SERPIN domain-containing protein (G1SQK1), Oryctolagus cuniculus

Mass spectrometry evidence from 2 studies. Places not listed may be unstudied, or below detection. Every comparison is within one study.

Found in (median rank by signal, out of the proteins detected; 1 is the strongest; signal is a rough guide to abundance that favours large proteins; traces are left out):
* heart left ventricle: no. 420 of 4300 (1 study)
* liver: no. 630 of 1100 (1 study)
* liver (Oryctolagus cuniculus with Rabbit haemorrhagic disease virus): no. 730 of 1200 (1 study)